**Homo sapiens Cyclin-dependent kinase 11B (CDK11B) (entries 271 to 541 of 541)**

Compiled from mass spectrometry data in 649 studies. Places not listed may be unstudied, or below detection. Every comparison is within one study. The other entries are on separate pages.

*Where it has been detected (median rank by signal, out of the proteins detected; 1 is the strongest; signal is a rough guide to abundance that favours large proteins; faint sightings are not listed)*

- blood neutrophils | no. 1900 of 4500 (3 studies, 1700 to 2200)
- SK-N-SH cells | no. 1700 of 3300 (1 study)
- aortic smooth muscle cells | no. 2100 of 5300 (1 study)
- iPSC-derived midbrain progenitor cells | no. 2400 of 6700 (1 study)
- DKFZ-BT66 cells | no. 2200 of 5700 (1 study)
- esophagus | no. 2300 of 5900 (2 studies, 1500 to 3000)
- iPSC-derived endothelial cells | no. 2400 of 6700 (1 study)
- colorectal tumor | no. 2300 of 6100 (3 studies, 990 to 3700)
- pancreatic duct-like organoids | no. 2100 of 5000 (2 studies, 1600 to 2600)
- MelJuSo cells | no. 2400 of 6700 (1 study)
- OMM2.3 cells | no. 1700 of 3300 (1 study)
- SK-N-SH cells (Homo sapiens with Japanese encephalitis virus) | no. 1700 of 3200 (1 study)
- neural progenitor cells | no. 2600 of 7500 (2 studies, 1500 to 3700)
- exocrine pancreas | no. 2500 of 6700 (1 study)
- neutrophils | no. 1600 of 2900 (1 study)
- epidermis | no. 1600 of 2600 (1 study)
- valve interstitial cells | no. 2600 of 7600 (1 study)
- A549-ACE2 cells (Homo sapiens with Severe acute respiratory syndrome-related coronavirus) | no. 2300 of 5700 (1 study)
- H4 neuroglioma cells | no. 1800 of 3500 (1 study)
- mammary xenograft tumor (Homo sapiens with Mus musculus) | no. 2800 of 8100 (1 study)
- keratinocytes | no. 2100 of 4600 (2 studies)
- GAMG cells | no. 2500 of 6600 (1 study)
- neural stem cells | no. 2800 of 8400 (2 studies, 1300 to 4400)
- epithelium overlying fibroblastic foci | no. 1600 of 2500 (1 study)
- NCI-H2030 cells | no. 2500 of 6200 (1 study)
- Purkinje cells | no. 1800 of 3400 (1 study)
- osteoblasts | no. 2700 of 7100 (1 study)
- choroid plexus organoids | no. 2500 of 6300 (1 study)
- BLM cells | no. 2800 of 7700 (1 study)
- patient-derived tumoroids | no. 2600 of 6600 (1 study)
- LX-2 cells | no. 2800 of 7300 (2 studies, 2700 to 2800)
- melanoma | no. 2500 of 6100 (2 studies, 2200 to 2900)
- trophectoderm-like cells | no. 3000 of 8600 (1 study)
- HFFF2 cells | no. 2700 of 6700 (1 study)
- QBI-293 cells | no. 2700 of 7000 (1 study)
- MRC-5 cells | no. 2500 of 5900 (1 study)
- mesenchymal stem cells | no. 2700 of 6900 (2 studies, 2400 to 3100)
- AMO-1 cells | no. 2400 of 5300 (1 study)
- JSQ-3 cells | no. 1900 of 3300 (1 study)
- patient-derived glioblastoma cells | no. 2100 of 4100 (1 study)
- skin | no. 2300 of 4700 (3 studies, 1700 to 2600)
- OE19 cells | no. 1900 of 3200 (1 study)
- craniopharyngioma | no. 2000 of 3600 (1 study)
- MDA-MB-415 cells | no. 2100 of 4000 (1 study)
- low-grade serous ovarian carcinoma cell lines | no. 2500 of 5500 (1 study)
- RD cells (Homo sapiens with Enterovirus A71) | no. 1700 of 2600 (1 study)
- ovarian tumor | no. 2900 of 7300 (3 studies, 1800 to 3100)
- breast tumor | no. 2400 of 4900 (3 studies, 1900 to 2400)
- SK-MEL-147 cells | no. 3000 of 8000 (1 study)
- gingival fibroblasts (Homo sapiens with Human alphaherpesvirus 1) | no. 2400 of 5200 (1 study)
- pancreatic islets | no. 2800 of 6900 (1 study)
- liver | no. 2500 of 5300 (3 studies, 1300 to 2600)
- coronary artery endothelial cells | no. 1900 of 3100 (1 study)
- MRC-5 cells (Homo sapiens with Simian adenovirus Y25 with Severe acute respiratory syndrome coronavirus 2) | no. 2600 of 5900 (1 study)
- T-REx-293 cells | no. 3300 of 8900 (1 study)
- Calu-3 cells | no. 3000 of 7400 (2 studies, 1700 to 4300)
- umbilical vein endothelial cells | no. 2800 of 6500 (1 study)
- ovarian carcinoma | no. 2300 of 4400 (1 study)
- kidney organoids | no. 2200 of 3800 (2 studies, 1600 to 2800)
- hepatocytes | no. 2600 of 5200 (1 study)
- CD4+ CAR-T cells | no. 2500 of 5100 (1 study)
- brain microvascular endothelial cells | no. 2400 of 4500 (4 studies, 1700 to 2600)
- dermal fibroblasts | no. 2800 of 6100 (4 studies, 2500 to 3700)
- prostate cancer organoids | no. 3000 of 7100 (1 study)
- A549 cells (Homo sapiens with Influenza B virus) | no. 2600 of 5300 (1 study)
- U937 cells | no. 2900 of 6400 (3 studies, 760 to 3900)
- BeWo b30 cells | no. 2300 of 4000 (1 study)
- colon | no. 2500 of 4500 (2 studies, 2200 to 2800)
- SeAx cells | no. 2200 of 3500 (1 study)
- differentiated neural progenitor cells | no. 2800 of 5900 (1 study)
- kidney | no. 3000 of 6400 (1 study)
- skin-derived mast cells | no. 2400 of 4100 (1 study)
- colorectal cancer organoids | no. 2600 of 4600 (2 studies, 1500 to 3600)
- breast | no. 3100 of 6600 (2 studies, 1600 to 4600)
- SaOS-2 cells | no. 2800 of 5400 (2 studies, 1600 to 4000)
- enteroids | no. 3000 of 6300 (1 study)
- liver sinusoidal endothelial cells | no. 3200 of 6800 (1 study)
- intestinal organoid monolayers (Homo sapiens with microbial community) | no. 3000 of 6300 (1 study)
- dentate gyrus | no. 2700 of 4900 (1 study)
- iPSC-derived cardiomyocytes | no. 3100 of 6500 (3 studies, 1400 to 3200)
- U1 cells (Homo sapiens with Human immunodeficiency virus 1) | no. 3100 of 6400 (1 study)
- prefrontal cortex | no. 3600 of 8500 (1 study)
- endothelial cells | no. 2600 of 4300 (1 study)
- monocyte-derived macrophages | no. 3000 of 5800 (5 studies, 2700 to 3700)
- EBC-1 cells | no. 3300 of 7100 (1 study)
- intestinal organoid monolayers | no. 3200 of 6300 (1 study)
- cholangiocytes | no. 3500 of 7500 (1 study)
- aortic endothelial cells | no. 2400 of 3700 (1 study)
- metastatic pancreatic ductal adenocarcinoma tumor | no. 3400 of 7000 (1 study)
- tonsil | no. 2900 of 5000 (1 study)
- stratum corneum | no. 2400 of 3500 (1 study)
- pancreatic tumor | no. 3700 of 8200 (2 studies, 2300 to 5100)
- microglia | no. 3500 of 7200 (1 study)
- luminal progenitor cells | no. 3200 of 5800 (1 study)
- head and neck squamous cell carcinoma tumor | no. 4000 of 9200 (1 study)
- hTERT RPE-1 cells | no. 3700 of 7800 (2 studies, 2500 to 4800)
- HCC1937 cells | no. 2700 of 4100 (1 study)
- RPE1 cells | no. 3100 of 5100 (2 studies, 2800 to 3300)
- sperm | no. 3400 of 6300 (2 studies, 2700 to 4100)
- LGG275 astrocytoma cells | no. 3200 of 5300 (1 study)
- glioblastoma cells | no. 4100 of 8700 (2 studies, 3500 to 4600)
- hepatic stellate cells | no. 3500 of 6400 (1 study)
- NCI-H1975 cells | no. 3900 of 7900 (1 study)
- mammary epithelial and breast cancer cell lines | no. 2900 of 4300 (1 study)
- oral squamous cell carcinoma | no. 3100 of 4600 (1 study)
- Huh7 cells (Homo sapiens with MERS coronavirus) | no. 3800 of 6900 (1 study)
- brain | no. 3500 of 5700 (2 studies, 2700 to 4300)
- N/TERT keratinocytes | no. 3200 of 4700 (1 study)
- bronchoalveolar lavage fluid | no. 3200 of 4600 (1 study)
- intestinal epithelial cell monolayers | no. 3500 of 5500 (1 study)
- thoracic aorta | no. 3900 of 6800 (1 study)
- pericytes (Homo sapiens with Severe acute respiratory syndrome coronavirus 2) | no. 3800 of 6500 (1 study)
- pericytes (Homo sapiens with Human immunodeficiency virus 1 with Severe acute respiratory syndrome coronavirus 2) | no. 3800 of 6500 (1 study)
- Huh7 cells (Homo sapiens with SARS coronavirus) | no. 3900 of 6500 (1 study)
- interventricular septum | no. 3600 of 5400 (1 study)
- cultured adipocytes | no. 3900 of 6000 (1 study)
- cardiac organoids | no. 4200 of 6600 (1 study)
- pericytes | no. 4200 of 6500 (1 study)
- lung | no. 5100 of 8300 (2 studies, 3400 to 6800)
- 1321N1 cells | no. 5800 of 11000 (1 study)
- 1BR3-hTERT cells | no. 4900 of 7400 (1 study)
- SNU-C5 cells | no. 5300 of 8000 (1 study)
- SNU-C5 cells (Homo sapiens with Escherichia coli) | no. 5800 of 9100 (1 study)
- SK-MEL-28 cells | no. 6500 of 11000 (1 study)
- LS180 cells | no. 7000 of 11000 (1 study)

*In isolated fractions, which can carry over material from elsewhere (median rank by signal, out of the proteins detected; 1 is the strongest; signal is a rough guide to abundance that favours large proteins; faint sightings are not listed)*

- KU812 cells, RNA-binding proteome | no. 41 of 1400 (1 study)
- Huh7 cells, cytoplasm | no. 560 of 5700 (1 study)
- HEK293F cells, nucleus | no. 620 of 5100 (1 study)
- HEK293T cells, microsomes | no. 780 of 6400 (1 study)
- fibroblasts, nucleus (Homo sapiens with Murine respirovirus) | no. 810 of 6600 (1 study)
- HEK293 cells, chromatin | no. 690 of 4500 (1 study)
- fibroblasts, nucleus | no. 870 of 6600 (1 study)
- HAP1 cells, nucleus | no. 560 of 2400 (1 study)
- U2OS cells, nucleus | no. 640 of 3100 (1 study)
- HCT116 cells, nucleus | no. 600 of 2300 (1 study)
- foreskin fibroblasts, nucleus | no. 880 of 4500 (1 study)
- naive pluripotent stem cells, chromatin | no. 1100 of 5600 (1 study)
- HEK293 cells, Sarkosyl-soluble fraction | no. 970 of 3300 (1 study)
- PC-3 cells, membranes | no. 1200 of 4600 (1 study)
- RPE1 cells, chromatin | no. 1200 of 4600 (1 study)
- fibroblasts, cytosol | no. 1600 of 6100 (1 study)
- engineered vascular tissue, ECM-enriched extract (guanidine) | no. 1900 of 7800 (1 study)
- IMR-90 cells, insoluble fraction | no. 1800 of 7300 (1 study)
- fibroblasts, cytosol (Homo sapiens with Murine respirovirus) | no. 1600 of 5900 (1 study)
- engineered vascular tissue, soluble extract | no. 2300 of 8100 (1 study)

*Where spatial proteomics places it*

- nucleus | NCI-H1568 cells, NCI-H1975 cells, NCI-H2009 cells, NCI-H727 cells, HEK293 cells
- nucleosol | HCC827 cells, MCF7 cells, NCI-H322 cells

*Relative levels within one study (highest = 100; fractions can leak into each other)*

- HCC2157 cells 100, HCC1599 cells 56, MDA-MB-453 cells 46, BT-549 cells 46, down to HCC1937 cells 36
- KYSE-270 cells 100, SU.86.86 cells 83, TT cells 34, COR-L24 cells 34
- Hep3B cells 100, HuH-6 cells 83, HLE cells 69, PLC/PRF/5 cells 65, down to SNU-182 cells 42
- HPAC cells 100, SW1990 cells 83, MIA PaCa-2 cells 70, PANC-1 cells 69, down to Panc 10.05 cells 54
- Hep3B cells 100, Huh-6 cells 83, PH5CM-LTb1 cells 78, PH5CH-LTm cells 72, down to SNU-182 cells 42
- fractions of neural stem cells: nucleus 100, whole 31, cytosol 24
- MOLM-16 cells 100, K562 cells 79, NOMO-1 cells 48
- fractions of HEK293T cells: whole 100, microsomes 68, REEP5-positive ER membrane vesicles 34
- fractions of MDA-MB-231 cells: small extracellular vesicles 100, blebbisomes 24, large extracellular vesicles 17, motile vesicles 15

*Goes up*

- NS1 G184R vs NS1 G184 virus (dsRNA-binding mutant, F103/M106 background), in human A549 cells: 1.6-fold (n=6)
- HIV-1 and SARS-CoV-2 co-infection vs mock, in primary human brain astrocytes cultured from healthy cortical tissue: 1.5-fold (n=3)
- triple-negative breast tumor vs matched adjacent non-tumor tissue, in surgically resected breast tissue from patients with triple-negative breast cancer: 2-fold (n=9)
- invasive carcinoma vs FOXJ1-negative epithelium, in laser-microdissected epithelial cells from human fallopian tube lesions and high-grade serous carcinoma: 1.7-fold (n=6)
- heat shock vs control, in crude chromatin fraction of human HEK293 cells: 1.9-fold (n=3)
- heat shock followed by recovery vs control, in crude chromatin fraction of human HEK293 cells: 1.6-fold (n=3)
- STAU1 knockdown vs control, in human RD embryonal rhabdomyosarcoma cells: 1.5-fold (n=3)

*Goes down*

- PR8 virus with NS1 F103/M106 infection vs mock, in human A549 cells: 1.5-fold (n=6)
- cortical organoids (IDMA medium) vs undifferentiated iPSCs, in 10-week cortical organoids differentiated from human induced pluripotent stem cells vs human induced pluripotent stem cells (UCLiOO017-A-1 line): 2-fold (n=3)
- cortical organoids (BrainPhys medium) vs undifferentiated iPSCs, in 10-week cortical organoids differentiated from human induced pluripotent stem cells vs human induced pluripotent stem cells (UCLiOO017-A-1 line): 3.3-fold (n=3)
- cysteine-free medium vs complete medium (24 h), in human HEK293T cells: 1.5-fold (n=4)
- day 12 of hepatogenic differentiation vs day 0 undifferentiated, in human induced pluripotent stem cells undergoing hepatogenic differentiation: 2.4-fold (n=4)
- day 20 of HC3X differentiation vs day 0 undifferentiated, in human induced pluripotent stem cells undergoing hepatogenic differentiation: 3-fold (n=4)
- Inflachromene (5 days) vs untreated, in proliferative early-passage human IMR90 lung fibroblasts: 1.6-fold (n=3)
- DMAG-17 (3 days) vs untreated, in proliferative early-passage human IMR90 lung fibroblasts: 2.3-fold (n=3)
- Ngn2-induced neurons (18 days) vs hiPSCs, in human hiPSC-derived Ngn2-induced neurons vs human hiPSCs: 1.9-fold (n=2)
- day 2 vs day 0 of neuronal differentiation, in H9 human embryonic stem cells differentiating into induced neurons by NGN2 induction: 1.3-fold (n=2)
- day 8 vs day 0 of neuronal differentiation, in H9 human embryonic stem cells differentiating into induced neurons by NGN2 induction: 1.9-fold (n=2)
- day 10 vs day 0 of neuronal differentiation, in H9 human embryonic stem cells differentiating into induced neurons by NGN2 induction: 1.8-fold (n=2)
- day 60 vs day 5 of maturation, cTnC D65A mutant, in human iPSC-derived cardiomyocytes: 3.5-fold (n=3)
- day 14 of neuronal differentiation vs undifferentiated iPSCs, in human KOLF2.1J iPSCs differentiated into neurons in culture: 1.8-fold (n=5)
- day 21 of neuronal differentiation vs undifferentiated iPSCs, in human KOLF2.1J iPSCs differentiated into neurons in culture: 1.8-fold (n=5)
- day 28 of neuronal differentiation vs undifferentiated iPSCs, in human KOLF2.1J iPSCs differentiated into neurons in culture: 2.2-fold (n=5)
- day 11 of differentiation vs day 0 iPSCs, in human Ff-I01 iPSCs differentiated into hepatocyte-like cells in 2D culture: 1.5-fold (n=3)
- day 13 of differentiation vs day 0 iPSCs, in human Ff-I01 iPSCs differentiated into hepatocyte-like cells in 2D culture: 2-fold (n=3)
- day 17 of differentiation vs day 0 iPSCs, in human Ff-I01 iPSCs differentiated into hepatocyte-like cells in 2D culture: 2.5-fold (n=2)
- day 21 of differentiation vs day 0 iPSCs, in human Ff-I01 iPSCs differentiated into hepatocyte-like cells in 2D culture: 2.1-fold (n=3)
- heat shock (0 h recovery) vs mock shock, in NP-40-soluble proteins of human K562 cells: 2.2-fold (n=3)
- heat shock (1 h recovery) vs mock shock, in NP-40-soluble proteins of human K562 cells: 2-fold (n=3)
- heat shock (2 h recovery) vs mock shock, in NP-40-soluble proteins of human K562 cells: 1.9-fold (n=3)
- heat shock (3 h recovery) vs mock shock, in NP-40-soluble proteins of human K562 cells: 1.6-fold (n=3)
- ATP6V1E1 knockdown vs non-targeting control, in lysosomes isolated by Lyso-IP from human K562 CRISPRi cells (total lysosomal extract): 2.2-fold (n=3)
- LNCaP prostate cancer cells vs benign RWPE-1 cells, both in MEM, in human LNCaP prostate cancer cells vs human RWPE-1 benign prostate epithelial cells: 1.5-fold (n=3)
- palbociclib (7 days) vs DMSO, in serum-containing medium, in human MDA-MB-231 breast cancer cells: 2.2-fold (n=2)
- palbociclib (7 days) vs DMSO, serum-free medium for the last 24 h, in human MDA-MB-231 breast cancer cells: 1.9-fold (n=3)
- radioresistant vs parental (radiosensitive), in human MDA-MB-231 triple-negative breast cancer cells: 2-fold (n=3)
- day 8 vs day 0 of neuronal induction, 2D culture, in human ReNcell neural stem cells differentiated into neurons: 1.6-fold (n=2)
- day 18 vs day 0 of neuronal induction, 2D culture, in human ReNcell neural stem cells differentiated into neurons: 1.6-fold (n=2)
- palbociclib 6 days vs 2 days, in human RPE1 cells arrested in G1 with palbociclib: 1.3-fold (n=3)
- retinoic acid in 10% FBS for 6 days vs undifferentiated, in human SH-SY5Y neuroblastoma cells: 1.6-fold (n=3)
- differentiation for 10 days vs undifferentiated, wild type, in human SH-SY5Y neuroblastoma cells: 1.5-fold (n=3)
- Semliki Forest virus infection vs mock, in human THP-1 cells: 1.7-fold (n=4)
- aging vs control, in human WI-38 fibroblast cells: 2-fold

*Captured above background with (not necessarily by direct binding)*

- NCAP-GFP-His pull-down vs GFP-His alone, both after 100 µM arsenite for 1 h, in anti-His pull-downs from human A549 lung carcinoma cells transfected with GFP-His-tagged constructs: quantified only in NCAP, arsenite (n=3)
- BRD9-TurboID vs mCherry-TurboID control, in streptavidin pull-downs of biotinylated proteins from human A549 cells expressing BRD9-TurboID vs streptavidin pull-downs of biotinylated proteins from human A549 cells expressing mCherry-TurboID: 4.3-fold (n=3)
- BirA*-TLK2 pull-down vs BirA* alone, in streptavidin pull-downs of biotinylated proteins from human AD-293 cells transiently expressing BirA* fusions, grown with biotin: 3.1-fold (n=9)
- TCL1A antibody pull-down vs IgG isotype control, in immunoprecipitates from human chronic lymphocytic leukemia cells vs immunoprecipitates from human B-cell lysates: quantified only in CLL TCL1A IP (n=3)
- BirA*-ARGLU1 pull-down vs BirA* alone, both vehicle-treated, in BioID streptavidin pull-downs of BirA*-ARGLU1 from human Flp-In T-REx 293 cells vs streptavidin pull-downs of BirA* control from human Flp-In T-REx 293 cells: 23-fold (n=2)
- ADAR1 p110 wild-type bait vs GFP control bait, no interferon, in tagged-bait pull-downs from human Flp-In T-REx 293 cells: 15-fold (n=3)
- ADAR1 p150 wild-type bait vs GFP control bait, no interferon, in tagged-bait pull-downs from human Flp-In T-REx 293 cells: 6.5-fold (n=2)
- ADAR1 p110 wild-type bait vs GFP control bait, interferon treated, in tagged-bait pull-downs from human Flp-In T-REx 293 cells: 14-fold (n=3)
- BirA-ADAR1 p110 vs BirA-GFP, both poly(I:C) treated, in BioID proximity-labeling pull-downs from human Flp-In T-REx 293 cells: quantified only in p110 poly(I:C) (n=3)
- full-length RNPS1-UltraID vs NLS-UltraID control, in streptavidin pull-downs of biotinylated proteins from human HEK293 Flp-In T-REx cells expressing Myc-UltraID constructs: quantified only in RNPS1 full-length (n=4)
- H1.2 pull-down vs empty beads, in Strep-Tactin pull-downs from human HEK293T cell lysate: 3000-fold (n=3)
- organic solvent extraction followed by Ti4+-IMAC capture vs total cell lysate, in human 293T cells: 17-fold (n=3)
- organic solvent extraction of cross-linked nucleic acid-protein complexes vs total cell lysate, in human 293T cells: 4.2-fold (n=3)
- ZBTB11-GFP pull-down vs GFP alone, in anti-GFP chromatin pull-downs from human HEK293T cells with doxycycline-induced GFP-tagged protein: quantified only in ZBTB11-GFP (n=2)
- PSMA4-BirA* pull-down vs BirA* alone, in streptavidin pull-downs from human HEK293T (Flp-In T-REx 293) cells with tetracycline-induced expression of the biotin ligase BirA*, grown with biotin: 2.8-fold (n=4)
- 3xFLAG-DIDO1 pull-down vs empty vector, in anti-FLAG pull-downs from human HEK293T cells transiently transfected with 3xFLAG constructs: quantified only in DIDO1 (n=3)
- 3xFLAG-DIDO2 pull-down vs empty vector, in anti-FLAG pull-downs from human HEK293T cells transiently transfected with 3xFLAG constructs: quantified only in DIDO2 (n=3)
- 3xFLAG-DIDO3 pull-down vs empty vector, in anti-FLAG pull-downs from human HEK293T cells transiently transfected with 3xFLAG constructs: quantified only in DIDO3 (n=3)
- induced MC089-FLAG pull-down vs empty vector pull-down, in anti-FLAG pull-downs from human HEK293T cells: 2.7-fold (n=4)
- APEX2-lamin A fusion vs free APEX2, in streptavidin pull-downs of biotinylated proteins from live human HEK293T cells expressing APEX2 constructs: 2.2-fold (n=4)
- NS1 T585E-GFP pull-down vs GFP alone, in anti-GFP pull-downs from human Hep3B hepatocellular carcinoma cells: 3.7-fold (n=4)
- probe BG135 pull-down vs control beads, in streptavidin bead pull-downs from lysate of human INA-6 myeloma cells: 6.1-fold (n=3)
- probe XO44 (2 µM, 1 h) vs DMSO, in probe-labelled proteins enriched by NeutrAvidin pull-down from human Jurkat cells: 6.2-fold (n=3)
- probe 5c (2 µM, 1 h) vs DMSO, in probe-labelled proteins enriched by NeutrAvidin pull-down from human Jurkat cells: 4.7-fold (n=3)
- TRIM24 pull-down vs IgG, in RIME pull-downs from human MCF-7 cells: 13-fold (n=4)
- IRF9-TurboID vs TurboID-GFP, both with IFN-α2 for 120 min, in streptavidin pull-downs of biotinylated proteins from human MRC-5/hTERT lung fibroblasts expressing TurboID fusions: quantified only in IRF9 120 min (n=3)
- XO44 probe vs DMSO without probe, in streptavidin pull-downs from human MV4-11 cells: quantified only in MV4-11 XO44 (n=2)
- 1 µM XO44 probe vs no probe (DMSO only), in XO44 probe pull-downs from human MV4-11 cells: quantified only in Probe only (n=2)
- miniTurbo-mCherry-p62 proximity labelling vs mCherry-p62 without miniTurbo, in streptavidin pull-downs of biotinylated proteins from human RPE1 cells stably expressing mCherry-p62: 2.5-fold (n=4)
- CDK11 pull-down vs rabbit IgG, DMSO-treated cells, in pull-downs from nuclear and chromatin lysates of human THP-1 cells: quantified only in CDK11 DMSO (n=3)
- CDK11 pull-down vs rabbit IgG, OTS964-treated cells, in pull-downs from nuclear and chromatin lysates of human THP-1 cells: quantified only in CDK11 OTS964 (n=3)
- SUMO2/3 pull-down vs IgG control pull-down, vehicle-treated, in RIME chromatin pull-downs from human VCaP cells: 13-fold (n=3)

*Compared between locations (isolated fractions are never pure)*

- membrane/organelle fraction vs cytosol, resting cells, in Homo sapiens CD4+ T cells: 2.8-fold higher (n=3)
- nucleus vs cytoplasm in mock-infected cells, in Homo sapiens cultured cells: 12-fold higher (n=4)
- fibroblasts vs iPSCs, in Homo sapiens: 1.4-fold lower (n=3)
- foreskin fibroblasts vs H9 embryonic stem cells, in Homo sapiens: 1.3-fold lower (n=3)
- nuclear vs cytoplasmic fraction, mock-infected, in Homo sapiens foreskin fibroblasts: 6.1-fold higher (n=3)
- nuclear fraction vs cytoplasmic fraction, in Homo sapiens HEK293F cells: 9.8-fold higher (n=4)
- microsomes vs cell lysate, in human HEK293T cells expressing cleavable epitope-tagged REEP5: 1.5-fold lower (n=3)
- microsomes vs cell lysate, in human HEK293T cells expressing cleavable epitope-tagged SEC61b: 1.5-fold lower (n=3)
- HUVECs vs iPSCs, in Homo sapiens: 1.7-fold lower (n=3)
- neurites vs somata, wild-type ZNF804A, in Homo sapiens iPSC-derived cortical neurons: 2.3-fold lower (n=5)
- CD44-negative GLAST-negative oligodendrocyte-like cells vs CD44-positive GLAST-positive astrocyte-like cells, in sorted cells of the IDH1-mutant astrocytoma-derived line LGG275 after growth factor withdrawal: 2.1-fold higher (n=3)
- MoVes vs small EVs, in extracellular vesicles from human MDA-MB-231 breast cancer cells: 6-fold lower (n=3)
- nucleus vs whole cell input, in human neural stem cells: 3.1-fold higher (n=4)
- nucleus vs cytosol, in human neural stem cells: 4.2-fold higher (n=4)
- RKO cells vs iPSCs, in Homo sapiens: 1.3-fold lower (n=3)
- whole adipose tissue vs stromal vascular fraction, in Homo sapiens: 1.5-fold lower (n=7)

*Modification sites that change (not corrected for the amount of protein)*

- K225 acetylation (P21127): MS-275 (3 µM, 24 h) vs untreated, in human HAP1 cells: 1.4-fold lower (n=3)
- K225 acetylation (P21127): HDAC3 knockout with catalytically inactive HDAC3 vs wild type, in human HAP1 cells: 1.5-fold higher (n=3)
- K467 acetylation (P21127): MS-275 (3 µM, 24 h) vs untreated, in human HAP1 cells: 1.3-fold lower (n=3)
- K672 acetylation (P21127): HDAC3 knockout with catalytically inactive HDAC3 vs wild type, in human HAP1 cells: 1.4-fold higher (n=3)
- S113 phosphorylation (P21127): vvDD-IL2 vaccinia virus infection vs mock, in human PANC-1 pancreatic carcinoma cells: 1.4-fold higher (n=4)
- S113 phosphorylation (P21127): okadaic acid vs untreated, in human retinal pigment epithelial cells: 2.5-fold lower (n=3)
- S113 phosphorylation (P21127): MRTX1257 (72 h) vs DMSO, in human SW837 colorectal cancer cells: 1.9-fold higher (n=4)
- S115 phosphorylation (P21127): okadaic acid vs untreated, in human retinal pigment epithelial cells: 2.4-fold lower (n=3)
- S115 phosphorylation (P21127): MRTX1257 (72 h) vs DMSO, in human SW837 colorectal cancer cells: 1.9-fold higher (n=4)
- S232 phosphorylation (P21127): 10% serum (10 min) vs untreated, in human DLD-1 cells: 1.7-fold lower (n=4)
- S234 phosphorylation (P21127): 10% serum (10 min) vs untreated, in human cardiac myocytes (HCM) in culture: 12-fold lower (n=4)
- S234 phosphorylation (P21127): GLP-1 (100 nM) vs buffer with 10 mM glucose, in human pancreatic islets from an organ donor: 2.2-fold lower (n=4)
- S234 phosphorylation (P21127): SCF (8 min) vs untreated, in human skin-derived mast cells cultured from skin: 2.5-fold lower (n=3)
- S234 phosphorylation (P21127): SCF (30 min) vs untreated, in human skin-derived mast cells cultured from skin: 1.9-fold lower (n=3)
- S234 phosphorylation (P21127): SCF (8 min) vs untreated, in human skin-derived mast cells cultured from foreskin tissue: 2.5-fold lower (n=3)
- S234 phosphorylation (P21127): SCF (30 min) vs untreated, in human skin-derived mast cells cultured from foreskin tissue: 1.9-fold lower (n=3)
- S283 phosphorylation (P21127): HBSS starvation (1 h) vs fed DMEM, in human A549 cells: 1.6-fold lower (n=6)
- S589 phosphorylation (P21127): LB-100 (4 µM, 12 h) vs untreated, in human SW-480 colorectal adenocarcinoma cells: 1.5-fold lower (n=4)
- S72 phosphorylation (P21127): SCF (8 min) vs untreated, in human skin-derived mast cells cultured from skin: quantified only in SCF 8 min (n=3)
- S72 phosphorylation (P21127): SCF (8 min) vs untreated, in human skin-derived mast cells cultured from foreskin tissue: quantified only in SCF 8 min (n=3)
- S752 phosphorylation (P21127): CT45 siRNA vs control siRNA, carboplatin, in human 59M ovarian cancer cells: 1.7-fold higher (n=4)
- T595 phosphorylation (P21127): differentiated adipocytes (solvent) vs preadipocytes, in differentiated human SGBS adipocytes at day 12 vs human SGBS preadipocytes: quantified only in preadipocytes (n=4)
- T751 phosphorylation (P21127): hydrocortisone (2.75 µM, 48 h) vs vehicle, in human H1944 lung adenocarcinoma cells grown after hormone deprivation: 2.3-fold lower (n=3)
- T751 phosphorylation (P21127): LB-100 (4 µM, 12 h) vs untreated, in human SW-480 colorectal adenocarcinoma cells: 2.2-fold lower (n=4)